Title: Homo sapiens Coatomer subunit epsilon (COPE) (entries 1 to 257 of 1030)

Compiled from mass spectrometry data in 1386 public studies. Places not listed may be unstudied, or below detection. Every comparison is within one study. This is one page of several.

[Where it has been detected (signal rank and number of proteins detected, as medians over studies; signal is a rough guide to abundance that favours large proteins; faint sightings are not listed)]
lentoid bodies; rank 360 of 8700 (1 study)
MFM223 and MDA-MB-231 cells; rank 320 of 6900 (1 study)
low-grade serous ovarian cancer cells; rank 220 of 3400 (1 study)
aortic smooth muscle cells; rank 330 of 5300 (1 study)
intestinal epithelial cell monolayers; rank 370 of 5500 (1 study)
mature monocyte-derived dendritic cells (Homo sapiens with human herpesvirus 1); rank 310 of 3800 (1 study)
monocyte-derived mature dendritic cells; rank 350 of 3900 (1 study)
AMO-1 cells; rank 410 of 5300 (1 study)
liver sinusoidal endothelial cells; rank 480 of 6800 (1 study)
lung microvascular endothelial cells; rank 400 of 4600 (1 study)
prostate cancer organoids; rank 510 of 7100 (1 study)
prostate tumor orthograft (Homo sapiens with Mus musculus); rank 330 of 3000 (1 study)
monocyte-derived mature dendritic cells (Homo sapiens with Human alphaherpesvirus 1); rank 380 of 3900 (1 study)
hepatic stellate cells; rank 490 of 6400 (1 study)
KM12SM cells; rank 510 of 6700 (1 study)
hESC-derived organoids; rank 540 of 7200 (1 study)
HFFF-TERT fibroblasts (Homo sapiens with human cytomegalovirus); rank 490 of 5800 (1 study)
olfactory neuroepithelial cells; rank 360 of 2900 (1 study)
adipose-derived stem cells; rank 370 of 3100 (1 study)
monocyte-derived mature dendritic cells (Homo sapiens with Human alphaherpesvirus 2); rank 420 of 3900 (1 study)
exocrine pancreas; rank 520 of 5800 (2 studies, 290 to 760)
KM12C cells; rank 570 of 6800 (1 study)
Tig120 fibroblasts; rank 410 of 3500 (1 study)
hTERT RPE-1 cells; rank 590 of 7100 (3 studies, 590 to 770)
OE19 cells; rank 400 of 3200 (1 study)
jejunal enteroids; rank 580 of 6700 (1 study)
cultured cancer cells; rank 660 of 8300 (1 study)
DAOY cells; rank 560 of 5900 (2 studies, 440 to 680)
MDA-MB-415 cells; rank 460 of 4000 (1 study)
HEK293 Flp-In cells; rank 680 of 8400 (1 study)
enteroids; rank 590 of 6300 (1 study)
HFF-1 cells (Homo sapiens with Monkeypox virus); rank 420 of 3000 (1 study)
RERF-LC-KJ cells; rank 430 of 3300 (1 study)
mature monocyte-derived dendritic cells (Homo sapiens with human herpesvirus 2); rank 480 of 3800 (1 study)
mature monocyte-derived dendritic cells; rank 480 of 3800 (1 study)
NT2 cells; rank 610 of 6100 (2 studies, 580 to 650)
COR-L24 cells; rank 730 of 8500 (1 study)
jejunal enterocytes; rank 620 of 6200 (1 study)
jejunal mucosa; rank 640 of 6400 (1 study)
articular chondrocytes; rank 680 of 7200 (1 study)
N/TERT keratinocytes; rank 550 of 4700 (1 study)
hTERT-BJ-5ta fibroblasts; rank 390 of 2300 (1 study)
OVCAR-3 cells; rank 700 of 7300 (3 studies, 620 to 1700)
WPMY-1 cells; rank 450 of 3100 (1 study)
HFF-1 cells (Homo sapiens with Human betaherpesvirus 5); rank 580 of 5100 (1 study)
BJ-5ta cells; rank 660 of 6400 (1 study)
bronchial epithelial cells (Homo sapiens with Severe acute respiratory syndrome coronavirus 2); rank 610 of 5400 (1 study)
BJ fibroblasts; rank 420 of 2500 (1 study)
HMEC-1 cells; rank 480 of 3300 (1 study)
cancer-associated fibroblasts; rank 690 of 6700 (2 studies, 490 to 890)
cultured adipocytes; rank 660 of 6000 (1 study)
induced hepatocytes; rank 650 of 5900 (1 study)
bronchial epithelial cells (Homo sapiens with Severe acute respiratory syndrome-related coronavirus); rank 630 of 5400 (1 study)
meibomian gland carcinoma cells; rank 530 of 3800 (1 study)
mesenchymal stem cells; rank 600 of 4800 (4 studies, 350 to 710)
HMC3 cells; rank 780 of 8100 (2 studies, 660 to 910)
stem cell-derived islets; rank 600 of 4700 (1 study)
ABC-1 cells; rank 510 of 3300 (1 study)
synovial fibroblasts; rank 690 of 6000 (1 study)
HCA2 fibroblasts; rank 400 of 2000 (1 study)
SGBS preadipocytes; rank 460 of 2600 (1 study)
pancreatic neuroendocrine neoplasm; rank 750 of 7000 (1 study)
A375R cells; rank 680 of 5600 (1 study)
451Lu cells; rank 570 of 4000 (1 study)
Flp-In 293 cells; rank 800 of 7700 (1 study)
T47D cells; rank 600 of 4300 (8 studies, middle half 530 to 1200)
EA.hy926 cells; rank 820 of 7900 (2 studies, 720 to 920)
TT cells; rank 840 of 8100 (1 study)
pancreas; rank 640 of 4500 (5 studies, 590 to 1200)
RPE1 cells; rank 520 of 3000 (5 studies, 360 to 1700)
HCC827 cells; rank 640 of 4500 (2 studies, 380 to 890)
placenta barrier model; rank 800 of 7000 (1 study)
1321N1 cells; rank 1000 of 11000 (1 study)
myoblasts (Homo sapiens with Zika virus); rank 550 of 3300 (1 study)
LPS141 cells; rank 790 of 6600 (1 study)
HFF-1 cells; rank 660 of 4700 (4 studies, 430 to 860)
bone marrow mesenchymal stem cells; rank 610 of 4000 (3 studies, 440 to 1400)
skin organoid epidermis; rank 820 of 7100 (1 study)
dental pulp stem cells; rank 640 of 4400 (1 study)
Ewing sarcoma xenograft tumors (Homo sapiens with Mus musculus); rank 740 of 5600 (1 study)
colon goblet cells; rank 820 of 6800 (1 study)
cholangiocytes; rank 860 of 7500 (1 study)
Huh1 cells; rank 760 of 5900 (2 studies, 720 to 810)
THP-1 cells (Homo sapiens with Semliki Forest virus); rank 700 of 4900 (1 study)
RD cells; rank 880 of 7700 (2 studies, 520 to 1200)
KYSE-270 cells; rank 920 of 8300 (1 study)
peripheral blood AML blasts; rank 750 of 5500 (1 study)
coronary artery smooth muscle cells; rank 610 of 3600 (2 studies, 460 to 760)
head and neck squamous cell carcinoma tumor; rank 970 of 9200 (1 study)
BT40 cells; rank 690 of 4600 (1 study)
A1847 cells; rank 680 of 4400 (1 study)
endometrial stromal cells; rank 370 of 1300 (1 study)
U251 cells; rank 760 of 5400 (3 studies, 670 to 2800)
Huh7 cells; rank 860 of 7000 (12 studies, middle half 750 to 1400)
HepAD38 cells; rank 690 of 4400 (1 study)
TIG-3 cells; rank 850 of 6700 (1 study)
QBI-293 cells; rank 870 of 7000 (1 study)
hepatic progenitor cells; rank 610 of 3400 (1 study)
internal thoracic artery endothelial cells; rank 570 of 3000 (1 study)
bone marrow mesenchymal progenitor cells; rank 620 of 3500 (1 study)
liver metastasis; rank 880 of 7000 (1 study)
luminal progenitor cells; rank 800 of 5800 (1 study)
umbilical vein endothelial cells; rank 680 of 4100 (6 studies, 520 to 1100)
LN-18 cells; rank 510 of 2300 (1 study)
NLF cells; rank 640 of 3600 (1 study)
teratoma; rank 630 of 3400 (1 study)
2-cell embryo; rank 840 of 6100 (1 study)
pancreatic stellate cells; rank 700 of 4200 (1 study)
GAMG cells; rank 910 of 7000 (2 studies, 900 to 910)
A549-hACE2 cells; rank 890 of 6700 (1 study)
KGN cells; rank 700 of 4100 (3 studies, 460 to 810)
EGI-1 cells; rank 830 of 5800 (1 study)
bone marrow mesenchymal stromal cells; rank 760 of 4800 (2 studies, 580 to 940)
RPMI-8226 cells; rank 760 of 4900 (3 studies, 700 to 920)
neural stem cells; rank 1000 of 8400 (2 studies, 810 to 1200)
LS180 cells; rank 1100 of 11000 (1 study)
organotypic epidermis; rank 900 of 6700 (1 study)
peripheral blood leukemia cells; rank 830 of 5600 (3 studies, 720 to 1000)
OE33 cells; rank 750 of 4600 (2 studies, 550 to 950)
A549-hACE2 cells (Homo sapiens with Severe acute respiratory syndrome coronavirus 2); rank 920 of 6700 (1 study)
germinal vesicle oocytes; rank 870 of 6000 (1 study)
Ramos cells; rank 750 of 4500 (5 studies, 510 to 910)
HCT-15 cells; rank 860 of 5900 (2 studies, 610 to 1100)
QH cells; rank 670 of 3500 (1 study)
ECRF24 cells; rank 650 of 3300 (1 study)
Huh7 cells (Homo sapiens with Poliovirus); rank 480 of 1800 (1 study)
glioblastoma cells; rank 900 of 6400 (5 studies, 460 to 1800)
SW1463 cells; rank 1000 of 8600 (1 study)
SU.86.86 cells; rank 1000 of 7900 (1 study)
NCI-H2030 cells; rank 850 of 5600 (2 studies, 600 to 1100)
PL-21 cells; rank 860 of 5700 (1 study)
Caco-2 cells; rank 760 of 4500 (7 studies, 280 to 2900)
A375 cells; rank 850 of 5600 (16 studies, middle half 650 to 980)
SaOS-2 cells; rank 840 of 5400 (2 studies, 780 to 890)
coronary artery endothelial cells; rank 720 of 3900 (4 studies, 380 to 980)
OCI cells; rank 620 of 2900 (1 study)
HUVEC-CS cells; rank 890 of 5900 (1 study)
U-87 MG cells; rank 830 of 5200 (4 studies, 440 to 1100)
BT-474 cells; rank 890 of 5800 (4 studies, 560 to 1700)
ChiPS4 cells; rank 730 of 3900 (1 study)
macrophages; rank 710 of 3600 (2 studies, 500 to 920)
pericytes; rank 950 of 6500 (1 study)
SK-MEL-2 cells; rank 960 of 6600 (1 study)
H4 cells; rank 850 of 5100 (1 study)
patient-derived tumoroids; rank 960 of 6600 (1 study)
HCC1937 cells; rank 760 of 4100 (1 study)
PC-3 cells; rank 900 of 5800 (10 studies, middle half 760 to 1000)
circulating osteoprogenitor cells; rank 640 of 2900 (1 study)
ovarian tumor; rank 1000 of 7300 (3 studies, 840 to 1200)
Huh7 cells (Homo sapiens with Zika virus); rank 510 of 1800 (1 study)
iPSC-derived myoblasts; rank 900 of 5700 (1 study)
colorectal adenoma; rank 860 of 5200 (2 studies, 690 to 1000)
brain endothelial cells; rank 1100 of 8500 (1 study)
A-498 cells; rank 880 of 5300 (2 studies, 620 to 1100)
lung endothelial cells; rank 1100 of 8500 (1 study)
pancreatic tumor epithelium; rank 680 of 3200 (1 study)
foreskin fibroblasts; rank 660 of 3000 (3 studies, 440 to 1600)
cardiac endothelial cells; rank 1100 of 8400 (1 study)
Caki-2 cells; rank 690 of 3300 (1 study)
double-positive cells; rank 930 of 5800 (1 study)
brain microvascular endothelial cells; rank 860 of 4900 (5 studies, 710 to 1000)
liver endothelial cells; rank 1100 of 8400 (1 study)
MM6 cells; rank 950 of 5900 (1 study)
blood outgrowth endothelial cells; rank 1100 of 8300 (1 study)
WI-38 cells; rank 620 of 2500 (1 study)
Huh-7 Lunet cells; rank 650 of 2700 (1 study)
NBL-S cells; rank 780 of 3900 (1 study)
tumor pericytes; rank 930 of 5600 (1 study)
SW620 cells; rank 880 of 5000 (6 studies, 660 to 1900)
HBEC3-KT cells; rank 850 of 4600 (1 study)
A549 cells (Homo sapiens with Influenza B virus); rank 910 of 5300 (1 study)
lung tumor; rank 860 of 4700 (5 studies, 360 to 1500)
leukemic stem/progenitor cells; rank 1100 of 7800 (1 study)
bronchial epithelial cells; rank 850 of 4600 (2 studies, 620 to 1100)
kidney tubular epithelial cells; rank 1200 of 9200 (1 study)
MM.1S cells; rank 950 of 5600 (8 studies, middle half 790 to 1100)
786-O cells; rank 550 of 1900 (2 studies, 380 to 720)
blastocyst; rank 960 of 5800 (1 study)
triple-negative breast cancer cells; rank 600 of 2300 (1 study)
dermal fibroblasts; rank 920 of 5300 (10 studies, middle half 660 to 1200)
skeletal muscle myotubes; rank 740 of 3400 (2 studies, 560 to 930)
pericytes (Homo sapiens with Human immunodeficiency virus 1 with Severe acute respiratory syndrome coronavirus 2); rank 1000 of 6500 (1 study)
HUVEC; rank 990 of 6000 (7 studies, 580 to 2000)
OECM-1 cells; rank 1000 of 6700 (1 study)
H226 cells; rank 720 of 3100 (1 study)
HEK293T cells (Homo sapiens with Severe acute respiratory syndrome coronavirus 2); rank 930 of 5200 (1 study)
induced pluripotent stem cells; rank 1100 of 7000 (20 studies, middle half 950 to 1700)
neuroblastoma cells; rank 670 of 2700 (2 studies, 370 to 970)
KARPAS-45 cells; rank 750 of 3400 (1 study)
MRC-5 cells; rank 640 of 2400 (2 studies, 590 to 680)
vertebra bone marrow; rank 960 of 5400 (1 study)
CD34+ bone marrow cells; rank 840 of 4100 (1 study)
neurons; rank 990 of 5800 (1 study)
NT2-D1 cells; rank 910 of 4800 (1 study)
Huh7 cells (Homo sapiens with Dengue virus); rank 560 of 1800 (1 study)
SK-N-BE(2) cells (Homo sapiens with Human alphaherpesvirus 3); rank 980 of 5600 (1 study)
monocyte-derived macrophages; rank 810 of 3900 (10 studies, middle half 680 to 1100)
iPS cells; rank 760 of 3400 (5 studies, 630 to 870)
HAP1 cells; rank 1100 of 7000 (12 studies, middle half 890 to 2100)
LN-229 cells; rank 580 of 2000 (2 studies, 580 to 590)
T-REx-293 cells; rank 1100 of 7100 (2 studies, 600 to 1600)
ileum; rank 780 of 3500 (1 study)
limbal epithelial stem cells; rank 840 of 4100 (1 study)
A549-ACE2 cells (Homo sapiens with Severe acute respiratory syndrome-related coronavirus); rank 1000 of 5700 (1 study)
ACHN cells; rank 770 of 3400 (1 study)
fibroblasts (Homo sapiens with human cytomegalovirus); rank 1100 of 6600 (1 study)
IMR-90 cells; rank 1100 of 7500 (1 study)
SK-OV-3 cells; rank 830 of 3900 (5 studies, 500 to 1600)
SD-1 cells; rank 1000 of 5700 (1 study)
myoblasts; rank 690 of 2700 (2 studies, 510 to 860)
A431/CCKBR cells; rank 790 of 3500 (1 study)
MD55A3 cells; rank 1200 of 7700 (1 study)
kidney endothelial cells; rank 1200 of 8500 (1 study)
ileal surface epithelium; rank 440 of 1100 (1 study)
U937 cells; rank 980 of 5400 (6 studies, 290 to 3400)
SK-N-BE(2)-C cells; rank 920 of 4700 (1 study)
SK-N-SH cells (Homo sapiens with Japanese encephalitis virus); rank 760 of 3200 (1 study)
mobilized peripheral blood CD34+ cells; rank 1200 of 8300 (1 study)
H1299 cells; rank 1200 of 7300 (3 studies, 1000 to 1200)
epidermis of skin equivalent; rank 820 of 3700 (1 study)
MOLM-13 cells; rank 940 of 4800 (4 studies, 660 to 1200)
SCC61 cells; rank 780 of 3300 (1 study)
Caki-1 cells; rank 640 of 2200 (3 studies, 330 to 680)
NCI-H1650 cells; rank 790 of 3300 (1 study)
osteoblasts; rank 1100 of 7100 (1 study)
U1 cells (Homo sapiens with Human immunodeficiency virus 1); rank 1100 of 6400 (1 study)
A549 cells (Homo sapiens with Influenza A virus); rank 1100 of 7100 (4 studies, 810 to 3500)
AsPC-1 cells; rank 870 of 4000 (3 studies, 740 to 1200)
ERα-CALUX cells; rank 950 of 4700 (1 study)
SW480 cells; rank 1100 of 6500 (9 studies, middle half 950 to 2000)
H9 embryonic stem cells; rank 930 of 4600 (1 study)
pancreatic cancer cell lines; rank 820 of 3500 (1 study)
Mono-Mac-6 cells; rank 1100 of 6000 (1 study)
EOL-1 cells; rank 1100 of 5900 (1 study)
LUHMES cells; rank 960 of 4700 (2 studies, 590 to 1300)
breast tumor; rank 840 of 3700 (8 studies, middle half 770 to 1300)
intestine; rank 710 of 2600 (1 study)
transplanted colon organoids; rank 950 of 4700 (1 study)
A673 cells; rank 1100 of 5900 (2 studies, 830 to 1300)
pancreatic duct-like organoids; rank 1000 of 5200 (2 studies, 850 to 1200)
SKM-1 cells; rank 1100 of 6000 (1 study)
THP-1 macrophages; rank 880 of 4000 (10 studies, middle half 740 to 1200)
BEAS-2B cells; rank 1000 of 5100 (2 studies, 980 to 1000)
HPB-ALL cells; rank 800 of 3200 (1 study)
SNU-475 cells; rank 450 of 1000 (1 study)
SKOV3-IP1 cells; rank 1100 of 6300 (1 study)
MelJuSo cells; rank 1000 of 5000 (2 studies, 970 to 1000)
fibroblasts; rank 1100 of 5700 (6 studies, 530 to 1800)
endothelial cells; rank 730 of 2700 (2 studies, 680 to 770)
Panc 10.05 cells; rank 1000 of 5500 (1 study)
trophectoderm stem cells; rank 770 of 3000 (1 study)
skin fibroblasts; rank 880 of 3900 (8 studies, middle half 670 to 1300)
dermal lymphatic endothelial cells; rank 960 of 4600 (1 study)
LOUCY cells; rank 850 of 3600 (1 study)
SK-N-SH cells (Homo sapiens with West Nile virus); rank 800 of 3200 (1 study)
AC16 cells; rank 1100 of 6500 (2 studies, 1100 to 1200)
lymphoblastoid cells; rank 850 of 3600 (2 studies, 690 to 1000)